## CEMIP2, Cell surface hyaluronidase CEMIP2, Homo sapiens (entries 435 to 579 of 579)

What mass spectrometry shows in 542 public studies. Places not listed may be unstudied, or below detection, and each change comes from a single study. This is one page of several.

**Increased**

hepatocellular carcinoma tumor vs matched adjacent non-tumor tissue — liver tissue of hepatocellular carcinoma patients — 2.1× (n=8)
lymphocyte-rich hepatocellular carcinoma vs adjacent normal tissue — formalin-fixed paraffin-embedded liver tissue from patients with hepatocellular carcinoma — 1.6× (n=13)
hepatocellular carcinoma tumor vs adjacent non-tumorous liver — immune cell-depleted cell pellets (tumor, hepatocyte and stromal cells) from liver tissue of patients with hepatocellular carcinoma — 1.9× (n=29)
10 nM R1881 vs ethanol vehicle — human LNCaP cells grown in charcoal-stripped serum medium — 1.8× (n=3)
compound T (48 h) vs DMSO — human LNCaP cells — 2.1× (n=3)
TGF-β1 vs untreated — human LX-2 hepatic stellate cell line lysates — 2.1× (n=6)
PLXNB2 siRNA knockdown vs control siRNA, both as clusters — human MDA-MB-231 breast cancer cells — 1.7× (n=3)
palbociclib (7 days) vs DMSO, in serum-containing medium — human MDA-MB-231 breast cancer cells — 1.4× (n=2)
BMH-21 (18 h) vs untreated — human MDA-MB-231 breast cancer cells — 1.5× (n=5)
YKL-06-102 (24 h) vs DMSO — human MM.1S multiple myeloma cells — 1.6× (n=2)
day 21 neural stem cells vs day 0 iPSCs — 3D neural stem cell spheroids derived from human SBAD2 iPSCs by neural induction vs human SBAD2 induced pluripotent stem cells — quantified only in D21 control (n=5)
EZH2 inhibitor vs DMSO — human OCI-Ly18 diffuse large B cell lymphoma cells — 2.9× (n=4)
wheldone (1 µM, 24 h) vs DMSO — human OV81.2 ovarian cancer cells — 1.6× (n=3)
RMC-7977 (168 h) vs DMSO — human PANC-1 pancreatic cancer cells — 2.8× (n=3)
pancreatoblastoma vs acinar cell carcinoma — formalin-fixed paraffin-embedded pancreas tissue from people — 2.7× (n=10)
sotorasib (5 days) vs DMSO — human pancreatic ductal adenocarcinoma cells — 1.6× (n=3)
5 uM brequinar (24 h) vs DMSO — human PaTu-8902 pancreatic cancer cells — 1.3× (n=3)
500 nM brequinar (7 days) vs DMSO — human PaTu-8902 pancreatic cancer cells — 2.4× (n=3)
5 uM brequinar (7 days) vs DMSO — human PaTu-8902 pancreatic cancer cells — 2.3× (n=3)
500 nM brequinar (24 h) vs DMSO — human PaTu-8988T pancreatic cancer cells — 1.3× (n=3)
5 uM brequinar (24 h) vs DMSO — human PaTu-8988T pancreatic cancer cells — 1.4× (n=3)
palbociclib 6 days vs 2 days — human RPE1 cells arrested in G1 with palbociclib — 1.4× (n=3)
palbociclib alone (enlarged) vs palbociclib plus Torin1 for 6 days — human RPE1 cells arrested in G1 with palbociclib — 2.3× (n=3)
enlarged cells vs contact-inhibited cells, both in palbociclib for 6 days — human RPE1 cells arrested in G1 with palbociclib — 2.1× (n=3)
CTCF degradation by IAA (24 h) vs untreated — human SEM B-cell acute lymphoblastic leukemia cells carrying an auxin-inducible degron on CTCF — 1.4× (n=3)
CTCF degradation by IAA (48 h) vs untreated — human SEM B-cell acute lymphoblastic leukemia cells carrying an auxin-inducible degron on CTCF — 1.8× (n=3)
CDS2 knockout vs control sgRNA — human SK-MEL-2 melanoma cells — 1.5× (n=4)
4 days vs 0 min of differentiation — human pluripotent stem cells differentiating into cerebral organoids — 1.5× (n=4)
8 days vs 0 min of differentiation — human pluripotent stem cells differentiating into cerebral organoids — 1.5× (n=4)
EZH2 inhibitor vs DMSO — human SU-DHL-6 diffuse large B cell lymphoma cells — 1.9× (n=4)
DOT1L inhibitor plus EZH2 inhibitor vs DMSO — human SU-DHL-6 diffuse large B cell lymphoma cells — 2× (n=4)
MZ1-resistant vs parental — human SUM159 breast cancer cells — 2.3× (n=4)

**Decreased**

22Rv1 prostate cancer cells vs benign RWPE-1 cells, both in MEM — human 22Rv1 prostate cancer cells vs human RWPE-1 benign prostate epithelial cells — 2.4× (n=3)
term vs second trimester gestation — extracellular vesicles isolated from human amniotic fluid — 9.8× (n=6)
EBV infection (2 days) vs uninfected — primary B cells isolated from human peripheral blood and cultured — 2× (n=3)
EBV infection (4 days) vs uninfected — primary B cells isolated from human peripheral blood and cultured — 3.3× (n=3)
EBV infection (7 days) vs uninfected — primary B cells isolated from human peripheral blood and cultured — 3.3× (n=3)
EBV infection (14 days) vs uninfected — primary B cells isolated from human peripheral blood and cultured — 3.8× (n=3)
EBV infection (28 days) vs uninfected — primary B cells isolated from human peripheral blood and cultured — 2.8× (n=3)
day 70 vs day 0 of differentiation — human cerebral organoids derived from stem cells — 1.6× (n=4)
day 120 vs day 0 of differentiation — human cerebral organoids derived from stem cells — 1.8× (n=4)
cortical organoids (IDMA medium) vs undifferentiated iPSCs — 10-week cortical organoids differentiated from human induced pluripotent stem cells vs human induced pluripotent stem cells (UCLiOO017-A-1 line) — 27× (n=3)
MARCHF6 knockout vs non-targeting control — human HEK293T cells — 1.4× (n=3)
vaccinia virus infection (18 h) vs mock — human HFFF-TERT fibroblasts, cell-surface glycoprotein enrichment — 1.5× (n=2)
25 µM mitragynine (24 h) vs DMSO vehicle — human HT-29 colorectal adenocarcinoma cells — 2× (n=5)
10 µM DUBTAC A1 (48 h) vs DMSO — human Huh7 cells — 1.9× (n=3)
day 8 vs day 0 of neuronal differentiation — H9 human embryonic stem cells differentiating into induced neurons by NGN2 induction — 2× (n=2)
day 10 vs day 0 of neuronal differentiation — H9 human embryonic stem cells differentiating into induced neurons by NGN2 induction — 1.6× (n=2)
day 12 vs day 0 of neuronal differentiation — H9 human embryonic stem cells differentiating into induced neurons by NGN2 induction — 1.3× (n=2)
day 40 neurons vs undifferentiated iPSCs — human iPSC-derived NGN2-induced glial-free excitatory neurons (igNeurons) differentiated from iPSCs — 3.4× (n=3)
passage 0 vs day 17 of differentiation — human induced pluripotent stem cells differentiated into keratinocytes in culture — 1.8× (n=5)
basal-out suspension culture vs Matrigel culture, both in differentiation medium for 6 days — human jejunal enteroids derived from adult stem cells — 1.5× (n=4)
apical-out suspension culture vs Matrigel culture, both in differentiation medium for 6 days — human jejunal enteroids derived from adult stem cells — 4.5× (n=4)
erdafitinib-resistant vs parental — human JMSU1 bladder cancer cells — 2.1× (n=3)
pitavastatin plus GGPP vs pitavastatin alone, in BRAF-inhibitor resistant cells — human K029A melanoma cells — 1.5× (n=3)
differentiation day 1 (24 h) vs proliferating myoblasts (day -1) — immortalized human KM155C25 skeletal muscle satellite cells — 1.4× (n=3)
differentiation day 2 (48 h) vs proliferating myoblasts (day -1) — immortalized human KM155C25 skeletal muscle satellite cells — 1.7× (n=3)
differentiation day 3 (72 h) vs proliferating myoblasts (day -1) — immortalized human KM155C25 skeletal muscle satellite cells — 1.4× (n=3)
lung tumor vs normal tumor-adjacent tissue — lung tissue of non-small cell lung cancer patients — 1.9× (n=25)
STARD7 shRNA knockdown vs control shRNA — human MCF7 breast cancer cells — 1.7× (n=3)
long-term estrogen deprivation vs parental regular medium — human MCF7 breast cancer cells — 2.3× (n=3)
palbociclib (7 days) vs DMSO — serum-free culture medium of human MDA-MB-231 breast cancer cells — 1.4× (n=3)
day 3 vs day 0 of neuronal induction, 2D culture — human ReNcell neural stem cells differentiated into neurons — 2.1× (n=2)
day 8 vs day 0 of neuronal induction, 2D culture — human ReNcell neural stem cells differentiated into neurons — 3.2× (n=2)
day 18 vs day 0 of neuronal induction, 2D culture — human ReNcell neural stem cells differentiated into neurons — 3.5× (n=2)
day 3 vs day 0 of neuronal induction, 3D culture — human ReNcell neural stem cells differentiated into neurons — 1.8× (n=2); this study has 2 more such comparisons
48 h after enzymatic dissociation vs undissociated monolayer — human induced pluripotent stem cell-derived retinal pigment epithelium monolayers — 1.3× (n=3)
KSFM vs MEM culture medium in RWPE-1 cells — human RWPE-1 benign prostate epithelial cells — 3× (n=3)
day 60 vs day 40 — intact dorsal forebrain-enriched telencephalic organoids grown from human H9 embryonic stem cells — 1.7× (n=3)
CPSF6 knockdown vs non-silencing control, both at 37 °C — human U-2 OS osteosarcoma cells — 1.5× (n=4)
CPSF6 knockdown vs non-silencing control, both at 32 °C — human U-2 OS osteosarcoma cells — 1.7× (n=4)
32 °C vs 37 °C in non-silencing control cells — human U-2 OS osteosarcoma cells — 1.9× (n=4)
32 °C vs 37 °C in CPSF6 knockdown cells — human U-2 OS osteosarcoma cells — 2.1× (n=4)

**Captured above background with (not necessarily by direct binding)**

CAR-BirA BioID vs control construct — streptavidin pull-downs from human 16HBE bronchial epithelial cells — quantified only in CAR-BirA (n=4)
mycBirA*-Rab11a vs mycBirA* alone — streptavidin pull-downs from human A2780 ovarian cancer cells expressing mycBirA* — quantified only in Rab11a (n=4)
mycBirA*-Rab25 vs mycBirA* alone — streptavidin pull-downs from human A2780 ovarian cancer cells expressing mycBirA* — quantified only in Rab25 (n=4)
HA-calnexin pull-down vs HA tag alone, mock-infected — anti-HA pull-downs from human A549 cells constitutively expressing HA-tagged proteins — 3900× (n=4)
HA-SARS-CoV-2 ORF3 pull-down vs control pull-down — anti-HA pull-downs from human A549 cells expressing HA-tagged viral proteins — quantified only in SARS2 ORF3 (n=4)
CD9-TurboID vs cytosolic TurboID, 30 min biotin — streptavidin pull-downs of biotinylated proteins from CD9-knockout human A549 lung epithelial cells — 470× (n=3)
CD9-TurboID vs cytosolic TurboID, 60 min biotin — streptavidin pull-downs of biotinylated proteins from CD9-knockout human A549 lung epithelial cells — 690× (n=3)
CD9-TurboID vs cytosolic TurboID, 240 min biotin — streptavidin pull-downs of biotinylated proteins from CD9-knockout human A549 lung epithelial cells — 320× (n=3)
biotin-labelled surface pull-down vs no-biotin control — surface-biotinylated proteins from immortalized human astrocyte cell line — quantified only in Astro biotin (n=3)
anti-PD-L1 proximity biotinylation pull-down vs IgG1 isotype control — streptavidin pull-downs of surface proximity-biotinylated proteins from human BLM melanoma cells — 4.2× (n=3)
biotin vs no biotin in MyrPalm-BirA* cells — streptavidin pull-downs from human cells expressing MyrPalm-BirA* — quantified only in MyrPalm plus biotin (n=4)
MyrPalm-BirA* with biotin vs non-targeted BirA* — streptavidin pull-downs from human cells expressing MyrPalm-BirA* vs streptavidin pull-downs from human cells expressing BirA* — quantified only in MyrPalm plus biotin (n=3)
biotin vs no biotin in MyrPalm-BirA* cells — streptavidin pull-downs from sucrose-gradient fractions of human cells expressing MyrPalm-BirA* — quantified only in MyrPalm plus biotin (n=3)
MyrPalm-BirA* with biotin vs non-targeted BirA* — streptavidin pull-downs from sucrose-gradient fractions of human cells expressing MyrPalm-BirA* vs streptavidin pull-downs from sucrose-gradient fractions of human cells expressing BirA* — quantified only in MyrPalm plus biotin (n=2)
furan-biotin BF with NBS oxidation vs DMSO only — avidin pull-downs from cultured human epithelial cells surface-labelled on ice — quantified only in BF + NBS (n=3)
furan-biotin BF6 with NBS oxidation vs DMSO only — avidin pull-downs from cultured human epithelial cells surface-labelled on ice — quantified only in BF6 + NBS (n=3)
wild-type envelope pull-down vs control pull-down — anti-FLAG pull-downs from human HaCaT keratinocytes expressing FLAG-tagged dengue virus envelope protein — quantified only in HaCaT WT E (n=3)
Kir2.1 wild-type BioID vs transmembrane control BioID — BirA*-FLAG bait BioID streptavidin pull-downs from human Flp-In T-REx 293 cells — quantified only in Kir2.1 WT (n=3)
Kir2.1 Δ314-315 mutant BioID vs transmembrane control BioID — BirA*-FLAG bait BioID streptavidin pull-downs from human Flp-In T-REx 293 cells — quantified only in Kir2.1 mutant (n=3)
EPHB6-BirA*-FLAG pull-down vs YFP-BirA*-FLAG control — streptavidin pull-downs from human Flp-In T-REx HEK293 cells expressing BirA* fusion proteins, treated with tetracycline and biotin — quantified only in EPHB6 bait (n=3)
TurboID-CFTR WT pull-down vs non-transfected cells — streptavidin pull-downs of biotinylated proteins from human HEK293 cells — quantified only in TurboID-CFTR WT (n=4)
LYN-miniTurbo pull-down vs GFP-miniTurbo, both DMSO — streptavidin pull-downs of miniTurbo proximity labelling in human Flp-In T-REx 293 cells — 4.2× (n=3)
TurboID-TMEM192 vs cytosolic TurboID-NES, both after starvation and replenishment — streptavidin pull-downs of biotinylated proteins from human Flp-In T-REx 293 cells expressing TurboID fusions — quantified only in TMEM192 replenished (n=3)
biotinylated glycoproteins vs non-biotinylated background, parental cells — cell surface of human 293T cells — 110× (n=4)
biotinylated glycoproteins vs non-biotinylated background, TECPR2 mutant cells — cell surface of human 293T cells — 190× (n=4)
miniTurbo-CSNK1G1 (30 min biotin) vs miniTurbo-V5 alone (60 min biotin) — streptavidin pull-downs from human HEK293T cells — quantified only in CK1γ1 bait (n=3)
miniTurbo-CSNK1G3 (30 min biotin) vs miniTurbo-V5 alone (60 min biotin) — streptavidin pull-downs from human HEK293T cells — quantified only in CK1γ3 bait (n=3)
TurboID-TMEM120A vs TurboID-NES — streptavidin pull-downs from ER membrane fractions of human HEK293T cells treated with oleic acid — 5.3× (n=3)
EPHA2-BirA*-FLAG BioID vs YFP-BirA*-FLAG control — streptavidin pull-downs from human HEK293 T-REx cells expressing BirA*-FLAG fusions, induced with tetracycline and treated with biotin — quantified only in EPHA2 BioID (n=3)
mEGFP-SEC22B pull-down vs mEGFP alone pull-down — GFP-Trap pull-downs from lentivirally transduced human HUVECs — quantified only in SEC22B-GFP (n=3)
AXL-BirA-HA pull-down vs BirA-HA alone, both stimulated with GAS6 — BioID streptavidin pull-downs from human LN229 glioblastoma cells — quantified only in AXL bait GAS6 (n=3)
TLR7 probe vs IgG control — streptavidin pull-downs of cell-surface proximity-labelled human MEL562 melanoma cells — 11× (n=3)
TYK2-TurboID vs TurboID-GFP-NES, both with IFN-α2 for 20 min — streptavidin pull-downs of biotinylated proteins from human MRC-5/hTERT lung fibroblasts expressing TurboID fusions — quantified only in TYK2 20 min (n=3)
TYK2-TurboID vs TurboID-GFP-NES, both with IFN-α2 for 120 min — streptavidin pull-downs of biotinylated proteins from human MRC-5/hTERT lung fibroblasts expressing TurboID fusions — quantified only in TYK2 120 min (n=3)
BirA*-KRasG12V pull-down vs BirA* alone, cells on plastic dishes — streptavidin pull-downs from a human pancreatic cell line (KP4, Suit-2 or h6c7) expressing BirA* constructs — quantified only in KRas plastic (n=3)
surface-biotinylated capture vs control capture, hypoxia — streptavidin pull-downs from patient-derived glioblastoma culture U3017MG — 13× (n=3)
endocytosed biotinylated capture vs control capture, hypoxia — streptavidin pull-downs from patient-derived glioblastoma culture U3017MG — 5.7× (n=3)
endocytosed biotinylated capture vs control capture, normoxia — streptavidin pull-downs from human U87MG glioma cells — 2.8× (n=3)
endocytosed biotinylated capture vs control capture, hypoxia — streptavidin pull-downs from human U87MG glioma cells — 3.6× (n=3)
Rab27a-APEX2 pull-down vs NES-APEX2 pull-down — streptavidin pull-downs of biotinylated proteins from human umbilical vein endothelial cells (HUVEC) — 2.2× (n=3)

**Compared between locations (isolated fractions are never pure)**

P2 subpopulation vs unfractionated bulk sEVs — Homo sapiens cardiac progenitor cells extracellular vesicles — 4.3× higher (n=4)
P1 vs P2 subpopulation — small extracellular vesicles from human cardiac progenitor cell cultures, SEC-separated — 3× lower (n=4)
P3 vs P2 subpopulation — small extracellular vesicles from human cardiac progenitor cell cultures, SEC-separated — 2.5× lower (n=4)
membrane/organelle fraction vs cytosol, resting cells — Homo sapiens CD4+ T cells — 3× higher (n=3)
isolated cerebral vessels vs bulk cortical tissue — cortical brain tissue of healthy adult humans — 16× higher (n=4)
exomeres vs extracellular vesicle pellet, 2D culture — conditioned medium of human DiFi colorectal cancer cells — 12× lower (n=3)
supermeres vs extracellular vesicle pellet, 2D culture — conditioned medium of human DiFi colorectal cancer cells — quantified only in EV pellet 2D (n=3)
heavy EVs vs small EVs — conditioned medium of human DiFi colorectal cancer cells grown in a 3D hollow-fiber bioreactor — 5.7× lower (n=4)
non-vesicular fraction vs small EVs — conditioned medium of human DiFi colorectal cancer cells grown in a 3D hollow-fiber bioreactor — 14× lower (n=4)
plasma membrane vs crude membrane in hCMEC/D3 cells — Homo sapiens hCMEC/D3 cells — 1.6× higher (n=3)
immortalized HCMEC/D3 cells vs primary HBMVEC — Homo sapiens — 1.6× lower (n=3)
HCT116 vs HCT15 cells, both with BSA vehicle — Homo sapiens — 4.5× lower (n=6)
microsomes vs cell lysate — human HEK293T cells expressing cleavable epitope-tagged REEP5 — 3.9× higher (n=3)
microsomes vs cell lysate — human HEK293T cells expressing cleavable epitope-tagged SEC61b — 3.2× higher (n=3)
hepatic stellate cells vs hepatocytes — Homo sapiens — 7.8× higher (n=3)
HepG2 cells vs PH5CH hepatocytes — Homo sapiens — 2.1× higher (n=3)
HT-29 cells vs iPSCs — Homo sapiens — 1.6× higher (n=3)
Huh-7 Lunet hepatoma cells vs HEK293 cells — Homo sapiens — quantified only in Huh-7 Lunet (n=4)
HUVECs vs iPSCs — Homo sapiens — 1.7× higher (n=3)
30,000 g pellet vs 10,000 g pellet — extracellular vesicles from conditioned medium of human Jurkat cells — 2× higher (n=3)
100,000 g pellet vs 10,000 g pellet — extracellular vesicles from conditioned medium of human Jurkat cells — 4× higher (n=3)
KURAMOCHI vs OVSAHO cells — Homo sapiens — 3× higher (n=6)
liver sinusoidal endothelial cells vs hepatocytes — Homo sapiens — 11× higher (n=3)
MoVes vs small EVs — extracellular vesicles from human MDA-MB-231 breast cancer cells — 3.8× higher (n=3)
nucleus vs cytosol — human neural stem cells — 2.8× higher (n=4)
RKO cells vs iPSCs — Homo sapiens — 7.5× lower (n=3)
small extracellular vesicles vs cell lysate — human SW620 colorectal cancer cells — quantified only in SW620 sEV (n=3)
large extracellular vesicles vs cell lysate — human SW620 colorectal cancer cells — quantified only in SW620 lEV (n=3)
small membrane-bound remnants vs cell lysate — human SW620 colorectal cancer cells — quantified only in SW620 sMB-R (n=3)
extracellular vesicles vs whole cell lysate — Homo sapiens trophectoderm stem cells — 9.2× higher (n=6)

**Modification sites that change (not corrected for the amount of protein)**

S10 phosphorylation (Q9UHN6): DYRK1B-SFB overexpression (doxycycline, 36 h) vs DYRK1B control line — human RPE1 epithelial cells — 1.5× higher (n=2)
S63 phosphorylation (Q9UHN6): 10% serum (10 min) vs untreated — human ML-1 cells — 6.6× higher (n=4)